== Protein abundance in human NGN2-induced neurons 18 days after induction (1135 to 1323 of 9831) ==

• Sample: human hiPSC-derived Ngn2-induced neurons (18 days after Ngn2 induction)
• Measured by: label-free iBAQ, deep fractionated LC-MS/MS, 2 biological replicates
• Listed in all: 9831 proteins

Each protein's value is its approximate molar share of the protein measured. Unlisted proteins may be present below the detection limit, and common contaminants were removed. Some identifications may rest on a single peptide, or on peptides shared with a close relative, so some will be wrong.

1135. PFKL – ATP-dependent 6-phosphofructokinase, liver type [P17858]: 120 ppm
1136. SCRIB – Protein scribble homolog [Q14160]: 120 ppm
1137. KALRN – Kalirin [O60229]: 120 ppm
1138. MTX2 – Metaxin-2 [O75431]: 120 ppm
1139. HNRNPF – Heterogeneous nuclear ribonucleoprotein F [P52597]: 120 ppm
1140. SGTA – Small glutamine-rich tetratricopeptide repeat-containing protein alpha [O43765]: 120 ppm
1141. COX7A2 – Cytochrome c oxidase subunit 7A2, mitochondrial [P14406]: 120 ppm
1142. DCTN3 – Dynactin subunit 3 [O75935]: 120 ppm
1143. SACS – Sacsin [Q9NZJ4]: 120 ppm
1144. NUP210 – Nuclear pore membrane glycoprotein 210 [Q8TEM1]: 120 ppm
1145. PTPN1 – Tyrosine-protein phosphatase non-receptor type 1 [P18031]: 120 ppm
1146. SNX3 – Sorting nexin-3 [O60493]: 120 ppm
1147. PLAA – Phospholipase A-2-activating protein [Q9Y263]: 120 ppm
1148. RAD50 – DNA repair protein RAD50 [Q92878]: 120 ppm
1149. RPS28 – Small ribosomal subunit protein eS28 [P62857]: 120 ppm
1150. RAB8B – Ras-related protein Rab-8B [Q92930]: 120 ppm
1151. EIF4E – Eukaryotic translation initiation factor 4E [P06730]: 120 ppm
1152. MTDH – Protein LYRIC [Q86UE4]: 120 ppm
1153. ATAD3A – ATPase family AAA domain-containing protein 3A [Q9NVI7]: 120 ppm
1154. SMCHD1 – Structural maintenance of chromosomes flexible hinge domain-containing protein 1 [A6NHR9]: 120 ppm
1155. SNRPB – Small nuclear ribonucleoprotein-associated proteins B and B' [P14678]: 120 ppm
1156. LBR – Delta(14)-sterol reductase LBR [Q14739]: 120 ppm
1157. RAI14 – Ankycorbin [Q9P0K7]: 120 ppm
1158. DUSP3 – Dual specificity protein phosphatase 3 [P51452]: 120 ppm
1159. OCRL – Inositol polyphosphate 5-phosphatase OCRL [Q01968]: 120 ppm
1160. PPM1G – Protein phosphatase 1G [O15355]: 120 ppm
1161. CORO2B – Coronin-2B [Q9UQ03]: 120 ppm
1162. CSK – Tyrosine-protein kinase CSK [P41240]: 120 ppm
1163. CNTFR – Ciliary neurotrophic factor receptor subunit alpha [P26992]: 120 ppm
1164. ATP6V1D – V-type proton ATPase subunit D [Q9Y5K8]: 110 ppm
1165. FMNL2 – Formin-like protein 2 [Q96PY5]: 110 ppm
1166. ARPC5 – Actin-related protein 2/3 complex subunit 5 [O15511]: 110 ppm
1167. CAMSAP1 – Calmodulin-regulated spectrin-associated protein 1 [Q5T5Y3]: 110 ppm
1168. CHCHD3 – MICOS complex subunit MIC19 [Q9NX63]: 110 ppm
1169. AGAP3 – Arf-GAP with GTPase, ANK repeat and PH domain-containing protein 3 [Q96P47]: 110 ppm
1170. DDT – D-dopachrome decarboxylase [P30046]: 110 ppm
1171. TFAM – Transcription factor A, mitochondrial [Q00059]: 110 ppm
1172. GABARAPL2 – Gamma-aminobutyric acid receptor-associated protein-like 2 [P60520]: 110 ppm
1173. FARP1 – FERM, ARHGEF and pleckstrin domain-containing protein 1 [Q9Y4F1]: 110 ppm
1174. RDH11 – Retinol dehydrogenase 11 [Q8TC12]: 110 ppm
1175. SRC – Proto-oncogene tyrosine-protein kinase Src [P12931]: 110 ppm
1176. RTRAF – RNA transcription, translation and transport factor protein [Q9Y224]: 110 ppm
1177. U2AF1 – Splicing factor U2AF 35 kDa subunit [Q01081]: 110 ppm
1178. OXSR1 – Serine/threonine-protein kinase OSR1 [O95747]: 110 ppm
1179. MOGS – Mannosyl-oligosaccharide glucosidase [Q13724]: 110 ppm
1180. PFDN2 – Prefoldin subunit 2 [Q9UHV9]: 110 ppm
1181. SKP1 – S-phase kinase-associated protein 1 [P63208]: 110 ppm
1182. COPS3 – COP9 signalosome complex subunit 3 [Q9UNS2]: 110 ppm
1183. TNIK – TRAF2 and NCK-interacting protein kinase [Q9UKE5]: 110 ppm
1184. DBI – Acyl-CoA-binding protein [P07108]: 110 ppm
1185. RBM12 – RNA-binding protein 12 [Q9NTZ6]: 110 ppm
1186. ABI2 – Abl interactor 2 [Q9NYB9]: 110 ppm
1187. PRXL2A – Peroxiredoxin-like 2A [Q9BRX8]: 110 ppm
1188. CALU – Calumenin [O43852]: 110 ppm
1189. SLC25A24 – Mitochondrial adenyl nucleotide antiporter SLC25A24 [Q6NUK1]: 110 ppm
1190. RPL37A – Large ribosomal subunit protein eL43 [P61513]: 110 ppm
1191. RPS21 – Small ribosomal subunit protein eS21 [P63220]: 110 ppm
1192. TBC1D24 – TBC1 domain family member 24 [Q9ULP9]: 110 ppm
1193. SH3GL1 – Endophilin-A2 [Q99961]: 110 ppm
1194. POLD1 – DNA polymerase delta catalytic subunit [P28340]: 110 ppm
1195. PTK2 – Focal adhesion kinase 1 [Q05397]: 110 ppm
1196. GTPBP1 – GTP-binding protein 1 [O00178]: 110 ppm
1197. GET3 – ATPase GET3 [O43681]: 110 ppm
1198. GSS – Glutathione synthetase [P48637]: 110 ppm
1199. IDH3A – Isocitrate dehydrogenase [NAD] subunit alpha, mitochondrial [P50213]: 110 ppm
1200. CNN2 – Calponin-2 [Q99439]: 110 ppm
1201. LSM6 – U6 snRNA-associated Sm-like protein LSm6 [P62312]: 110 ppm
1202. PCK2 – Phosphoenolpyruvate carboxykinase [GTP], mitochondrial [Q16822]: 110 ppm
1203. ANP32B – Acidic leucine-rich nuclear phosphoprotein 32 family member B [Q92688]: 110 ppm
1204. ABLIM1 – Actin-binding LIM protein 1 [O14639]: 110 ppm
1205. DNAJC6 – Auxilin [O75061]: 110 ppm
1206. ARL6IP5 – PRA1 family protein 3 [O75915]: 110 ppm
1207. CADM3 – Cell adhesion molecule 3 [Q8N126]: 110 ppm
1208. IQSEC1 – IQ motif and SEC7 domain-containing protein 1 [Q6DN90]: 110 ppm
1209. NOVA2 – RNA-binding protein Nova-2 [Q9UNW9]: 110 ppm
1210. MAP7D1 – MAP7 domain-containing protein 1 [Q3KQU3]: 110 ppm
1211. EXOC8 – Exocyst complex component 8 [Q8IYI6]: 110 ppm
1212. DNAJC7 – DnaJ homolog subfamily C member 7 [Q99615]: 110 ppm
1213. MANF – Mesencephalic astrocyte-derived neurotrophic factor [P55145]: 110 ppm
1214. PITRM1 – Presequence protease, mitochondrial [Q5JRX3]: 110 ppm
1215. RAB1A – Ras-related protein Rab-1A [P62820]: 110 ppm
1216. PTGES3 – Prostaglandin E synthase 3 [Q15185]: 110 ppm
1217. CAMSAP3 – Calmodulin-regulated spectrin-associated protein 3 [Q9P1Y5]: 110 ppm
1218. ARPC3 – Actin-related protein 2/3 complex subunit 3 [O15145]: 110 ppm
1219. PCLO – Protein piccolo [Q9Y6V0]: 110 ppm
1220. GSTM3 – Glutathione S-transferase Mu 3 [P21266]: 110 ppm
1221. AP2S1 – AP-2 complex subunit sigma [P53680]: 110 ppm
1222. FNBP1L – Formin-binding protein 1-like [Q5T0N5]: 110 ppm
1223. NDUFS2 – NADH dehydrogenase [ubiquinone] iron-sulfur protein 2, mitochondrial [O75306]: 110 ppm
1224. DIP2C – Disco-interacting protein 2 homolog C [Q9Y2E4]: 110 ppm
1225. PRMT5 – Protein arginine N-methyltransferase 5 [O14744]: 110 ppm
1226. TXNDC5 – Thioredoxin domain-containing protein 5 [Q8NBS9]: 110 ppm
1227. SF1 – Splicing factor 1 [Q15637]: 110 ppm
1228. PRPSAP2 – Phosphoribosyl pyrophosphate synthase-associated protein 2 [O60256]: 110 ppm
1229. MPP2 – MAGUK p55 subfamily member 2 [Q14168]: 110 ppm
1230. FGD4 – FYVE, RhoGEF and PH domain-containing protein 4 [Q96M96]: 110 ppm
1231. CBR1 – Carbonyl reductase [NADPH] 1 [P16152]: 110 ppm
1232. INPP5F – Phosphatidylinositide phosphatase SAC2 [Q9Y2H2]: 110 ppm
1233. PTPN23 – Tyrosine-protein phosphatase non-receptor type 23 [Q9H3S7]: 110 ppm
1234. EIF4B – Eukaryotic translation initiation factor 4B [P23588]: 110 ppm
1235. TOP2A – DNA topoisomerase 2-alpha [P11388]: 110 ppm
1236. ELAVL3 – ELAV-like protein 3 [Q14576]: 110 ppm
1237. NEO1 – Neogenin [Q92859]: 110 ppm
1238. SARM1 – NAD(+) hydrolase SARM1 [Q6SZW1]: 110 ppm
1239. CPT2 – Carnitine O-palmitoyltransferase 2, mitochondrial [P23786]: 110 ppm
1240. GIT1 – ARF GTPase-activating protein GIT1 [Q9Y2X7]: 110 ppm
1241. MTA1 – Metastasis-associated protein MTA1 [Q13330]: 110 ppm
1242. GAA – Lysosomal alpha-glucosidase [P10253]: 110 ppm
1243. SRP72 – Signal recognition particle subunit SRP72 [O76094]: 110 ppm
1244. FTO – Alpha-ketoglutarate-dependent dioxygenase FTO [Q9C0B1]: 110 ppm
1245. STOML2 – Stomatin-like protein 2, mitochondrial [Q9UJZ1]: 110 ppm
1246. SCP2 – Sterol carrier protein 2 [P22307]: 110 ppm
1247. HRAS – GTPase HRas [P01112]: 100 ppm
1248. ATP9A – Probable phospholipid-transporting ATPase IIA [O75110]: 100 ppm
1249. EIF2S2 – Eukaryotic translation initiation factor 2 subunit 2 [P20042]: 100 ppm
1250. APP – Amyloid-beta precursor protein [P05067]: 100 ppm
1251. BPNT1 – 3'(2'),5'-bisphosphate nucleotidase 1 [O95861]: 100 ppm
1252. NAT10 – RNA cytidine acetyltransferase [Q9H0A0]: 100 ppm
1253. NAMPT – Nicotinamide phosphoribosyltransferase [P43490]: 100 ppm
1254. CYB5R1 – NADH-cytochrome b5 reductase 1 [Q9UHQ9]: 100 ppm
1255. MARK2 – Serine/threonine-protein kinase MARK2 [Q7KZI7]: 100 ppm
1256. PTPN11 – Tyrosine-protein phosphatase non-receptor type 11 [Q06124]: 100 ppm
1257. DICER1 – Endoribonuclease Dicer [Q9UPY3]: 100 ppm
1258. PIN1 – Peptidyl-prolyl cis-trans isomerase NIMA-interacting 1 [Q13526]: 100 ppm
1259. PLXNB2 – Plexin-B2 [O15031]: 100 ppm
1260. UBTF – Nucleolar transcription factor 1 [P17480]: 100 ppm
1261. SNX6 – Sorting nexin-6 [Q9UNH7]: 100 ppm
1262. NUCB1 – Nucleobindin-1 [Q02818]: 100 ppm
1263. JPT2 – Jupiter microtubule associated homolog 2 [Q9H910]: 100 ppm
1264. NECAP1 – Adaptin ear-binding coat-associated protein 1 [Q8NC96]: 100 ppm
1265. AQR – RNA helicase aquarius [O60306]: 100 ppm
1266. PTBP1 – Polypyrimidine tract-binding protein 1 [P26599]: 100 ppm
1267. NOMO2 – BOS complex subunit NOMO2 [Q5JPE7]: 100 ppm
1268. EMD – Emerin [P50402]: 100 ppm
1269. GPSM1 – G-protein-signaling modulator 1 [Q86YR5]: 100 ppm
1270. ATP5MK – ATP synthase F(0) complex subunit k, mitochondrial [Q96IX5]: 100 ppm
1271. PFDN5 – Prefoldin subunit 5 [Q99471]: 100 ppm
1272. DDOST – Dolichyl-diphosphooligosaccharide--protein glycosyltransferase 48 kDa subunit [P39656]: 100 ppm
1273. ARID1A – AT-rich interactive domain-containing protein 1A [O14497]: 100 ppm
1274. GNPDA1 – Glucosamine-6-phosphate deaminase 1 [P46926]: 100 ppm
1275. NDUFV1 – NADH dehydrogenase [ubiquinone] flavoprotein 1, mitochondrial [P49821]: 100 ppm
1276. SRP68 – Signal recognition particle subunit SRP68 [Q9UHB9]: 100 ppm
1277. GSK3A – Glycogen synthase kinase-3 alpha [P49840]: 100 ppm
1278. WDR82 – WD repeat-containing protein 82 [Q6UXN9]: 100 ppm
1279. NDUFA10 – NADH dehydrogenase [ubiquinone] 1 alpha subcomplex subunit 10, mitochondrial [O95299]: 100 ppm
1280. PMVK – Phosphomevalonate kinase [Q15126]: 100 ppm
1281. PHPT1 – 14 kDa phosphohistidine phosphatase [Q9NRX4]: 100 ppm
1282. OCIAD2 – OCIA domain-containing protein 2 [Q56VL3]: 100 ppm
1283. TIMM44 – Mitochondrial import inner membrane translocase subunit TIM44 [O43615]: 100 ppm
1284. PCCA – Propionyl-CoA carboxylase alpha chain, mitochondrial [P05165]: 100 ppm
1285. USP47 – Ubiquitin carboxyl-terminal hydrolase 47 [Q96K76]: 100 ppm
1286. DNAJC5 – DnaJ homolog subfamily C member 5 [Q9H3Z4]: 100 ppm
1287. PRPS1 – Ribose-phosphate pyrophosphokinase 1 [P60891]: 100 ppm
1288. ABAT – 4-aminobutyrate aminotransferase, mitochondrial [P80404]: 100 ppm
1289. DAD1 – Dolichyl-diphosphooligosaccharide--protein glycosyltransferase subunit DAD1 [P61803]: 100 ppm
1290. SBF1 – Myotubularin-related protein 5 [O95248]: 100 ppm
1291. IPO7 – Importin-7 [O95373]: 100 ppm
1292. MSH6 – DNA mismatch repair protein Msh6 [P52701]: 100 ppm
1293. TIPRL – TIP41-like protein [O75663]: 100 ppm
1294. TMEM43 – Transmembrane protein 43 [Q9BTV4]: 100 ppm
1295. PSMB4 – Proteasome subunit beta type-4 [P28070]: 100 ppm
1296. RPS15 – Small ribosomal subunit protein uS19 [P62841]: 100 ppm
1297. FEN1 – Flap endonuclease 1 [P39748]: 100 ppm
1298. PGAM5 – Serine/threonine-protein phosphatase PGAM5, mitochondrial [Q96HS1]: 100 ppm
1299. MDN1 – Midasin [Q9NU22]: 100 ppm
1300. MECP2 – Methyl-CpG-binding protein 2 [P51608]: 100 ppm
1301. EIF3F – Eukaryotic translation initiation factor 3 subunit F [O00303]: 100 ppm
1302. CPD – Carboxypeptidase D [O75976]: 100 ppm
1303. VAC14 – Protein VAC14 homolog [Q08AM6]: 99 ppm
1304. TM9SF3 – Transmembrane 9 superfamily member 3 [Q9HD45]: 99 ppm
1305. PDXP – Chronophin [Q96GD0]: 99 ppm
1306. RPL29 – Large ribosomal subunit protein eL29 [P47914]: 99 ppm
1307. ATP5PF – ATP synthase peripheral stalk subunit F6, mitochondrial [P18859]: 99 ppm
1308. CLIC4 – Chloride intracellular channel protein 4 [Q9Y696]: 99 ppm
1309. LTA4H – Leukotriene A-4 hydrolase [P09960]: 99 ppm
1310. TTLL12 – Tubulin--tyrosine ligase-like protein 12 [Q14166]: 99 ppm
1311. DYNLT1 – Dynein light chain Tctex-type 1 [P63172]: 99 ppm
1312. CADM1 – Cell adhesion molecule 1 [Q9BY67]: 99 ppm
1313. CPNE1 – Copine-1 [Q99829]: 99 ppm
1314. ALDH6A1 – Methylmalonate-semialdehyde/malonate-semialdehyde dehydrogenase [acylating], mitochondrial [Q02252]: 98 ppm
1315. SRM – Spermidine synthase [P19623]: 98 ppm
1316. PPAT – Amidophosphoribosyltransferase [Q06203]: 98 ppm
1317. AAK1 – AP2-associated protein kinase 1 [Q2M2I8]: 98 ppm
1318. ZNF638 – Zinc finger protein 638 [Q14966]: 98 ppm
1319. VTA1 – Vacuolar protein sorting-associated protein VTA1 homolog [Q9NP79]: 98 ppm
1320. HSPB1 – Heat shock protein beta-1 [P04792]: 98 ppm
1321. CA2 – Carbonic anhydrase 2 [P00918]: 97 ppm
1322. GNL1 – Guanine nucleotide-binding protein-like 1 [P36915]: 97 ppm
1323. XPO5 – Exportin-5 [Q9HAV4]: 97 ppm